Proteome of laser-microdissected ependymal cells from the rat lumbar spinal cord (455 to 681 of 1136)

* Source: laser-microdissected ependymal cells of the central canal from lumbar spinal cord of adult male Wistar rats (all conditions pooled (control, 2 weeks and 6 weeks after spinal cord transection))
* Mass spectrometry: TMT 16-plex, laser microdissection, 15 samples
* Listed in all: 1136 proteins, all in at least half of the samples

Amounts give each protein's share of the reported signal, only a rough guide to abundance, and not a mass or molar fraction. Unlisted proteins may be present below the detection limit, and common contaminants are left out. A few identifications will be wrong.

{"gene name": "Ddt", "protein": "D-dopachrome decarboxylase", "amount (%)": 0.05}
{"gene name": "Naca", "protein": "Nascent polypeptide associated complex subunit alpha", "amount (%)": 0.05}
{"gene name": "Glg1", "protein": "Golgi apparatus protein 1", "amount (%)": 0.05}
{"gene name": "Etfa", "protein": "Electron transfer flavoprotein subunit alpha, mitochondrial", "amount (%)": 0.05}
{"gene name": "Ezr", "protein": "Ezrin", "amount (%)": 0.049}
{"gene name": "Acp1", "protein": "Low molecular weight phosphotyrosine protein phosphatase", "amount (%)": 0.049}
{"gene name": "Psmb1", "protein": "Proteasome subunit beta type-1", "amount (%)": 0.049}
{"gene name": "Hmgb2", "protein": "High mobility group protein B2", "amount (%)": 0.049}
{"gene name": "Arcn1", "protein": "Coatomer subunit delta", "amount (%)": 0.049}
{"gene name": "Rps8", "protein": "Small ribosomal subunit protein eS8", "amount (%)": 0.048}
{"gene name": "Marcks", "protein": "Myristoylated alanine-rich C-kinase substrate", "amount (%)": 0.048}
{"gene name": "Vapa", "protein": "Vesicle-associated membrane protein-associated protein A", "amount (%)": 0.048}
{"gene name": "Zfr", "protein": "Zinc finger RNA-binding protein", "amount (%)": 0.048}
{"gene name": "Pdhb", "protein": "Pyruvate dehydrogenase E1 component subunit beta, mitochondrial", "amount (%)": 0.048}
{"gene name": "Fxr1", "protein": "RNA-binding protein FXR1", "amount (%)": 0.048}
{"gene name": "Phb2", "protein": "Prohibitin-2", "amount (%)": 0.048}
{"gene name": "Mat2a", "protein": "S-adenosylmethionine synthase isoform type-2", "amount (%)": 0.048}
{"gene name": "Ivd", "protein": "Isovaleryl-CoA dehydrogenase, mitochondrial", "amount (%)": 0.047}
{"gene name": "Cmpk1", "protein": "UMP-CMP kinase", "amount (%)": 0.047}
{"gene name": "Rps16", "protein": "Small ribosomal subunit protein uS9", "amount (%)": 0.046}
{"gene name": "Rab7a", "protein": "Ras-related protein Rab-7a", "amount (%)": 0.046}
{"gene name": "Cox5a", "protein": "Cytochrome c oxidase subunit 5A, mitochondrial", "amount (%)": 0.046}
{"gene name": "Eef1d", "protein": "Elongation factor 1-delta", "amount (%)": 0.046}
{"gene name": "Rpl5", "protein": "Large ribosomal subunit protein uL18", "amount (%)": 0.046}
{"gene name": "Gsta4", "protein": "Glutathione S-transferase alpha-4", "amount (%)": 0.046}
{"gene name": "Dctn2", "protein": "Dynactin subunit 2", "amount (%)": 0.046}
{"gene name": "Actr1b", "protein": "Beta-centractin", "amount (%)": 0.046}
{"gene name": "Map6", "protein": "Microtubule-associated protein 6", "amount (%)": 0.046}
{"gene name": "Rsph9", "protein": "Radial spoke head protein 9 homolog", "amount (%)": 0.046}
{"gene name": "Ssb", "protein": "Lupus La protein homolog", "amount (%)": 0.045}
{"gene name": "Nfia", "protein": "Nuclear factor 1 A-type", "amount (%)": 0.045}
{"gene name": "Hdgfl3", "protein": "Hepatoma-derived growth factor-related protein 3", "amount (%)": 0.045}
{"gene name": "Psmd6", "protein": "26S proteasome non-ATPase regulatory subunit 6", "amount (%)": 0.045}
{"gene name": "Tent5c", "protein": "Terminal nucleotidyltransferase 5C", "amount (%)": 0.045}
{"gene name": "Rps4x", "protein": "Small ribosomal subunit protein eS4", "amount (%)": 0.045}
{"gene name": "Ywhaq", "protein": "14-3-3 protein theta", "amount (%)": 0.045}
{"gene name": "Dync2h1", "protein": "Cytoplasmic dynein 2 heavy chain 1", "amount (%)": 0.045}
{"gene name": "Rpl23a", "protein": "Large ribosomal subunit protein uL23", "amount (%)": 0.045}
{"gene name": "Ywhab", "protein": "14-3-3 protein beta/alpha", "amount (%)": 0.044}
{"gene name": "Copg2", "protein": "Coatomer subunit gamma-2", "amount (%)": 0.044}
{"gene name": "Crb2", "protein": "Protein crumbs homolog 2", "amount (%)": 0.044}
{"gene name": "Gdi2", "protein": "Rab GDP dissociation inhibitor beta", "amount (%)": 0.044}
{"gene name": "Add1", "protein": "Alpha-adducin", "amount (%)": 0.044}
{"gene name": "Rpl35a", "protein": "Large ribosomal subunit protein eL33", "amount (%)": 0.044}
{"gene name": "Aldh4a1", "protein": "Delta-1-pyrroline-5-carboxylate dehydrogenase, mitochondrial", "amount (%)": 0.044}
{"gene name": "Cenpv", "protein": "Centromere protein V", "amount (%)": 0.044}
{"gene name": "Rpl22", "protein": "Large ribosomal subunit protein eL22", "amount (%)": 0.044}
{"gene name": "Vat1", "protein": "Synaptic vesicle membrane protein VAT-1 homolog", "amount (%)": 0.043}
{"gene name": "Apeh", "protein": "Acylamino-acid-releasing enzyme", "amount (%)": 0.043}
{"gene name": "Vsnl1", "protein": "Visinin-like protein 1", "amount (%)": 0.043}
{"gene name": "Epdr1", "protein": "Mammalian ependymin-related protein 1", "amount (%)": 0.043}
{"gene name": "Clic4", "protein": "Chloride intracellular channel protein 4", "amount (%)": 0.043}
{"gene name": "Cfl2", "protein": "Cofilin 2", "amount (%)": 0.043}
{"gene name": "Rnpep", "protein": "Aminopeptidase B", "amount (%)": 0.043}
{"gene name": "Lum", "protein": "Lumican", "amount (%)": 0.043}
{"gene name": "Chmp4c", "protein": "Charged multivesicular body protein 4c", "amount (%)": 0.043}
{"gene name": "Eef1b2", "protein": "Elongation factor 1-beta", "amount (%)": 0.043}
{"gene name": "Srrm2", "protein": "Serine/arginine repetitive matrix 2", "amount (%)": 0.042}
{"gene name": "Nono", "protein": "Non-POU domain-containing octamer-binding protein", "amount (%)": 0.042}
{"gene name": "Acaa2", "protein": "3-ketoacyl-CoA thiolase, mitochondrial", "amount (%)": 0.042}
{"gene name": "Copa", "protein": "Coatomer subunit alpha", "amount (%)": 0.042}
{"gene name": "Snrpa", "protein": "U1 small nuclear ribonucleoprotein A", "amount (%)": 0.042}
{"gene name": "Glod4", "protein": "Glyoxalase domain-containing protein 4", "amount (%)": 0.042}
{"gene name": "Ybx1/Ybx3", "protein": "Y-box-binding protein 1", "amount (%)": 0.042}
{"gene name": "Rps6", "protein": "Small ribosomal subunit protein eS6", "amount (%)": 0.042}
{"gene name": "Pfkp", "protein": "ATP-dependent 6-phosphofructokinase, platelet type", "amount (%)": 0.042}
{"gene name": "Pfn2", "protein": "Profilin-2", "amount (%)": 0.042}
{"gene name": "Eci1", "protein": "Enoyl-CoA delta isomerase 1, mitochondrial", "amount (%)": 0.041}
{"gene name": "Rpl24", "protein": "Large ribosomal subunit protein eL24", "amount (%)": 0.041}
{"gene name": "Acyp2", "protein": "Acylphosphatase-2", "amount (%)": 0.041}
{"gene name": "Hnrnpd", "protein": "Heterogeneous nuclear ribonucleoprotein D0", "amount (%)": 0.041}
{"gene name": "Coro1b", "protein": "Coronin-1B", "amount (%)": 0.041}
{"gene name": "Timm9", "protein": "Mitochondrial import inner membrane translocase subunit Tim9", "amount (%)": 0.041}
{"gene name": "Tagln3", "protein": "Transgelin-3", "amount (%)": 0.041}
{"gene name": "H2afy2", "protein": "Core histone macro-H2A", "amount (%)": 0.041}
{"gene name": "Myl12b/Rlc-a/Myl9", "protein": "Myosin regulatory light chain 12B", "amount (%)": 0.041}
{"gene name": "Fabp5", "protein": "Fatty acid-binding protein 5", "amount (%)": 0.041}
{"gene name": "Cdv3", "protein": "Protein CDV3 homolog", "amount (%)": 0.04}
{"gene name": "Sf3b2", "protein": "Splicing factor 3b, subunit 2", "amount (%)": 0.04}
{"gene name": "Comt", "protein": "Catechol O-methyltransferase", "amount (%)": 0.04}
{"gene name": "Rps24", "protein": "Small ribosomal subunit protein eS24", "amount (%)": 0.04}
{"gene name": "Psmb6", "protein": "Proteasome subunit beta type-6", "amount (%)": 0.04}
{"gene name": "Wdr54", "protein": "WD repeat domain 54", "amount (%)": 0.039}
{"gene name": "Cox6b1", "protein": "Cytochrome c oxidase subunit 6B1", "amount (%)": 0.039}
{"gene name": "Gng12", "protein": "Guanine nucleotide-binding protein subunit gamma", "amount (%)": 0.039}
{"gene name": "Rab5c", "protein": "small monomeric GTPase", "amount (%)": 0.039}
{"gene name": "Tollip", "protein": "Toll-interacting protein", "amount (%)": 0.039}
{"gene name": "Aldh5a1", "protein": "Succinate-semialdehyde dehydrogenase, mitochondrial", "amount (%)": 0.039}
{"gene name": "Cstb", "protein": "Cystatin-B", "amount (%)": 0.039}
{"gene name": "Qdpr", "protein": "Dihydropteridine reductase", "amount (%)": 0.039}
{"gene name": "Pcmt1", "protein": "Protein-L-isoaspartate(D-aspartate) O-methyltransferase", "amount (%)": 0.039}
{"gene name": "Prph", "protein": "Peripherin", "amount (%)": 0.038}
{"gene name": "Pitpna", "protein": "Phosphatidylinositol transfer protein alpha isoform", "amount (%)": 0.038}
{"gene name": "Apoe", "protein": "Apolipoprotein E", "amount (%)": 0.038}
{"gene name": "Tsn", "protein": "Translin", "amount (%)": 0.038}
{"gene name": "Chordc1", "protein": "Cysteine and histidine-rich domain-containing protein 1", "amount (%)": 0.038}
{"gene name": "Oplah", "protein": "5-oxoprolinase", "amount (%)": 0.038}
{"gene name": "Lmnb2", "protein": "Lamin B2", "amount (%)": 0.038}
{"gene name": "Stoml2", "protein": "Stomatin-like protein 2, mitochondrial", "amount (%)": 0.038}
{"gene name": "Ldha", "protein": "L-lactate dehydrogenase A chain", "amount (%)": 0.038}
{"gene name": "Mpst", "protein": "3-mercaptopyruvate sulfurtransferase", "amount (%)": 0.037}
{"gene name": "Rpl3", "protein": "Large ribosomal subunit protein uL3", "amount (%)": 0.037}
{"gene name": "Eif2s3/Eif2s3y", "protein": "Eukaryotic translation initiation factor 2 subunit 3, X-linked", "amount (%)": 0.037}
{"gene name": "Cbx3", "protein": "Chromobox 3", "amount (%)": 0.037}
{"gene name": "Aldh7a1", "protein": "Alpha-aminoadipic semialdehyde dehydrogenase", "amount (%)": 0.037}
{"gene name": "Hcfc1", "protein": "Host cell factor 1", "amount (%)": 0.037}
{"gene name": "Ube2v2", "protein": "Ubiquitin-conjugating enzyme E2 variant 2", "amount (%)": 0.037}
{"gene name": "Otub1", "protein": "Ubiquitin thioesterase OTUB1", "amount (%)": 0.036}
{"gene name": "Iscu", "protein": "Iron-sulfur cluster assembly enzyme ISCU", "amount (%)": 0.036}
{"gene name": "Dars1", "protein": "Aspartate--tRNA ligase, cytoplasmic", "amount (%)": 0.036}
{"gene name": "Impact", "protein": "Protein IMPACT", "amount (%)": 0.036}
{"gene name": "Dpysl5", "protein": "Dihydropyrimidinase-related protein 5", "amount (%)": 0.036}
{"gene name": "Myh14", "protein": "Myosin heavy chain 14", "amount (%)": 0.036}
{"gene name": "Cdc42", "protein": "Cell division control protein 42 homolog", "amount (%)": 0.036}
{"gene name": "Arvcf", "protein": "Splicing regulator ARVCF", "amount (%)": 0.036}
{"gene name": "Ralgapa1", "protein": "Ral GTPase-activating protein subunit alpha-1", "amount (%)": 0.036}
{"gene name": "Ndufs3", "protein": "NADH dehydrogenase [ubiquinone] iron-sulfur protein 3, mitochondrial", "amount (%)": 0.035}
{"gene name": "Nap1l1", "protein": "Nucleosome assembly protein 1-like 1", "amount (%)": 0.035}
{"gene name": "Psma3", "protein": "Proteasome subunit alpha type-3", "amount (%)": 0.035}
{"gene name": "Psme1", "protein": "Proteasome activator complex subunit 1", "amount (%)": 0.035}
{"gene name": "Asrgl1", "protein": "Isoaspartyl peptidase/L-asparaginase", "amount (%)": 0.035}
{"gene name": "Ywhah", "protein": "14-3-3 protein eta", "amount (%)": 0.035}
{"gene name": "Mif", "protein": "Macrophage migration inhibitory factor", "amount (%)": 0.035}
{"gene name": "Psmb5", "protein": "Proteasome subunit beta type-5", "amount (%)": 0.035}
{"gene name": "Sh3gl2", "protein": "Endophilin-A1", "amount (%)": 0.035}
{"gene name": "Hdgf", "protein": "Hepatoma-derived growth factor", "amount (%)": 0.034}
{"gene name": "Rnmt", "protein": "mRNA cap guanine-N(7) methyltransferase", "amount (%)": 0.034}
{"gene name": "Ranbp1", "protein": "RAN binding protein 1", "amount (%)": 0.034}
{"gene name": "H1-1", "protein": "Histone H1.1", "amount (%)": 0.034}
{"gene name": "Psma6", "protein": "Proteasome subunit alpha type-6", "amount (%)": 0.034}
{"gene name": "Ppp5c", "protein": "Serine/threonine-protein phosphatase 5", "amount (%)": 0.034}
{"gene name": "Fth1", "protein": "Ferritin heavy chain", "amount (%)": 0.034}
{"gene name": "Rab5b", "protein": "small monomeric GTPase", "amount (%)": 0.034}
{"gene name": "Prkar2a", "protein": "cAMP-dependent protein kinase type II-alpha regulatory subunit", "amount (%)": 0.034}
{"gene name": "Uggt1", "protein": "UDP-glucose:glycoprotein glucosyltransferase 1", "amount (%)": 0.033}
{"gene name": "Rps18", "protein": "Small ribosomal subunit protein uS13", "amount (%)": 0.033}
{"gene name": "Tmed10", "protein": "Transmembrane emp24 domain-containing protein 10", "amount (%)": 0.033}
{"gene name": "Rpl34", "protein": "Large ribosomal subunit protein eL34", "amount (%)": 0.033}
{"gene name": "Mpdz", "protein": "Multiple PDZ domain protein", "amount (%)": 0.033}
{"gene name": "Rpl10", "protein": "Large ribosomal subunit protein uL16", "amount (%)": 0.033}
{"gene name": "Capn2", "protein": "Calpain-2 catalytic subunit", "amount (%)": 0.033}
{"gene name": "Fh", "protein": "Fumarate hydratase, mitochondrial", "amount (%)": 0.033}
{"gene name": "Rbm8a", "protein": "RNA-binding protein 8A", "amount (%)": 0.033}
{"gene name": "Nebl", "protein": "Nebulette", "amount (%)": 0.033}
{"gene name": "Tmod3", "protein": "", "amount (%)": 0.033}
{"gene name": "Acot2/Acot1", "protein": "Acyl-coenzyme A thioesterase 2, mitochondrial", "amount (%)": 0.033}
{"gene name": "Akr1a1", "protein": "Aldo-keto reductase family 1 member A1", "amount (%)": 0.033}
{"gene name": "Sf3b1", "protein": "Splicing factor 3B subunit 1", "amount (%)": 0.033}
{"gene name": "C1qbp", "protein": "Complement component 1 Q subcomponent-binding protein, mitochondrial", "amount (%)": 0.033}
{"gene name": "Ampd2", "protein": "AMP deaminase 2", "amount (%)": 0.033}
{"gene name": "Flot1", "protein": "Flotillin-1", "amount (%)": 0.033}
{"gene name": "Eftud2", "protein": "116 kDa U5 small nuclear ribonucleoprotein component", "amount (%)": 0.032}
{"gene name": "Gnb2/Gnb4", "protein": "Guanine nucleotide-binding protein G(I)/G(S)/G(T) subunit beta-2", "amount (%)": 0.032}
{"gene name": "Dnajc8", "protein": "DnaJ homolog subfamily C member 8", "amount (%)": 0.032}
{"gene name": "Rpl28", "protein": "Large ribosomal subunit protein eL28", "amount (%)": 0.032}
{"gene name": "Il6st", "protein": "Interleukin-6 receptor subunit beta", "amount (%)": 0.032}
{"gene name": "Bdh2", "protein": "Dehydrogenase/reductase SDR family member 6", "amount (%)": 0.032}
{"gene name": "Rab14", "protein": "Ras-related protein Rab-14", "amount (%)": 0.032}
{"gene name": "Serbp1", "protein": "SERPINE1 mRNA-binding protein 1", "amount (%)": 0.032}
{"gene name": "Copb2", "protein": "Coatomer subunit beta'", "amount (%)": 0.032}
{"gene name": "Api5", "protein": "Apoptosis inhibitor 5", "amount (%)": 0.032}
{"gene name": "Enpp3", "protein": "Ectonucleotide pyrophosphatase/phosphodiesterase family member 3", "amount (%)": 0.032}
{"gene name": "Smc1a", "protein": "Structural maintenance of chromosomes protein 1A", "amount (%)": 0.032}
{"gene name": "P11517", "protein": "Hemoglobin subunit beta-2", "amount (%)": 0.032}
{"gene name": "Cisd1", "protein": "CDGSH iron-sulfur domain-containing protein 1", "amount (%)": 0.032}
{"gene name": "Ctcf", "protein": "Transcriptional repressor CTCF", "amount (%)": 0.032}
{"gene name": "Col4a1", "protein": "Collagen type IV alpha 1 chain", "amount (%)": 0.031}
{"gene name": "Acad9", "protein": "Complex I assembly factor ACAD9, mitochondrial", "amount (%)": 0.031}
{"gene name": "Rbbp7", "protein": "Histone-binding protein RBBP7", "amount (%)": 0.031}
{"gene name": "Ddost", "protein": "Dolichyl-diphosphooligosaccharide--protein glycosyltransferase 48 kDa subunit", "amount (%)": 0.031}
{"gene name": "Rcn2", "protein": "Reticulocalbin-2", "amount (%)": 0.031}
{"gene name": "Nefh", "protein": "Neurofilament heavy polypeptide", "amount (%)": 0.031}
{"gene name": "Eif3c", "protein": "Eukaryotic translation initiation factor 3 subunit C", "amount (%)": 0.031}
{"gene name": "Slc27a1", "protein": "Long-chain fatty acid transport protein 1", "amount (%)": 0.031}
{"gene name": "Rpl23", "protein": "Large ribosomal subunit protein uL14", "amount (%)": 0.031}
{"gene name": "P56571", "protein": "ES1 protein homolog, mitochondrial", "amount (%)": 0.03}
{"gene name": "Mri1", "protein": "Methylthioribose-1-phosphate isomerase", "amount (%)": 0.03}
{"gene name": "Mtch2", "protein": "Mitochondrial carrier homolog 2", "amount (%)": 0.03}
{"gene name": "Rpl18a", "protein": "Large ribosomal subunit protein eL20", "amount (%)": 0.03}
{"gene name": "Dnaja1", "protein": "DnaJ homolog subfamily A member 1", "amount (%)": 0.03}
{"gene name": "Rpl15", "protein": "Large ribosomal subunit protein eL15", "amount (%)": 0.03}
{"gene name": "Pdlim5", "protein": "PDZ and LIM domain protein 5", "amount (%)": 0.03}
{"gene name": "Fscn1", "protein": "Fascin", "amount (%)": 0.03}
{"gene name": "Folr1", "protein": "Folate receptor alpha", "amount (%)": 0.03}
{"gene name": "Rcc1", "protein": "Regulator of chromosome condensation 1", "amount (%)": 0.03}
{"gene name": "Npepps", "protein": "Aminopeptidase", "amount (%)": 0.03}
{"gene name": "Mapk1", "protein": "Mitogen-activated protein kinase 1", "amount (%)": 0.03}
{"gene name": "Luc7l2", "protein": "RNA-binding protein Luc7-like", "amount (%)": 0.03}
{"gene name": "Sh3bgrl3", "protein": "SH3 domain-binding glutamic acid-rich-like protein 3", "amount (%)": 0.03}
{"gene name": "Gmpr2", "protein": "GMP reductase", "amount (%)": 0.03}
{"gene name": "Snca", "protein": "Alpha-synuclein", "amount (%)": 0.029}
{"gene name": "Slc1a3", "protein": "Excitatory amino acid transporter 1", "amount (%)": 0.029}
{"gene name": "Col6a2", "protein": "Collagen type VI alpha 2 chain", "amount (%)": 0.029}
{"gene name": "Dcn", "protein": "Decorin", "amount (%)": 0.029}
{"gene name": "Anxa3", "protein": "Annexin A3", "amount (%)": 0.029}
{"gene name": "Bclaf1", "protein": "BCL2-associated transcription factor 1, isoform CRA_a", "amount (%)": 0.029}
{"gene name": "Nova2", "protein": "NOVA alternative splicing regulator 2", "amount (%)": 0.029}
{"gene name": "Elob", "protein": "Elongin-B", "amount (%)": 0.029}
{"gene name": "Nars1", "protein": "Asparagine--tRNA ligase, cytoplasmic", "amount (%)": 0.029}
{"gene name": "Rab3a", "protein": "Ras-related protein Rab-3A", "amount (%)": 0.029}
{"gene name": "Letm1", "protein": "Mitochondrial proton/calcium exchanger protein", "amount (%)": 0.028}
{"gene name": "Tardbp", "protein": "", "amount (%)": 0.028}
{"gene name": "Macrod1", "protein": "ADP-ribose glycohydrolase MACROD1", "amount (%)": 0.028}
{"gene name": "Cetn2", "protein": "Centrin 2", "amount (%)": 0.028}
{"gene name": "Enkur", "protein": "Enkurin, TRPC channel interacting protein", "amount (%)": 0.028}
{"gene name": "Mrpl12", "protein": "Large ribosomal subunit protein bL12m", "amount (%)": 0.028}
{"gene name": "Xpnpep1", "protein": "Xaa-Pro aminopeptidase 1", "amount (%)": 0.028}
{"gene name": "Rps23", "protein": "Small ribosomal subunit protein uS12", "amount (%)": 0.028}
{"gene name": "Chchd6", "protein": "MICOS complex subunit Mic25", "amount (%)": 0.028}
{"gene name": "Ppm1f", "protein": "Protein phosphatase 1F", "amount (%)": 0.028}
{"gene name": "Srsf3", "protein": "Serine/arginine-rich splicing factor 3", "amount (%)": 0.027}
{"gene name": "Etfdh", "protein": "Electron transfer flavoprotein-ubiquinone oxidoreductase, mitochondrial", "amount (%)": 0.027}
{"gene name": "Rps15", "protein": "Small ribosomal subunit protein uS19", "amount (%)": 0.027}
{"gene name": "Rrbp1", "protein": "Ribosome-binding protein 1", "amount (%)": 0.027}
{"gene name": "Smc3", "protein": "Structural maintenance of chromosomes protein 3", "amount (%)": 0.027}
{"gene name": "Vps29", "protein": "Vacuolar protein sorting-associated protein 29", "amount (%)": 0.027}
{"gene name": "Qki", "protein": "KH domain-containing RNA-binding protein QKI", "amount (%)": 0.027}
{"gene name": "Cadm4", "protein": "Cell adhesion molecule 4", "amount (%)": 0.027}
{"gene name": "Pnn", "protein": "Pinin", "amount (%)": 0.027}
{"gene name": "Gsn", "protein": "Gelsolin", "amount (%)": 0.027}
{"gene name": "Snd1", "protein": "Staphylococcal nuclease domain-containing protein 1", "amount (%)": 0.027}
{"gene name": "Eef1a2", "protein": "Elongation factor 1-alpha 2", "amount (%)": 0.027}
{"gene name": "Acadvl", "protein": "Very long-chain specific acyl-CoA dehydrogenase, mitochondrial", "amount (%)": 0.027}
{"gene name": "Snrpn/Snrpb", "protein": "Small nuclear ribonucleoprotein-associated protein N", "amount (%)": 0.026}
{"gene name": "Rps20", "protein": "Small ribosomal subunit protein uS10", "amount (%)": 0.026}
{"gene name": "Psmb9", "protein": "Proteasome subunit beta type-9", "amount (%)": 0.026}
{"gene name": "Snrnp70", "protein": "", "amount (%)": 0.026}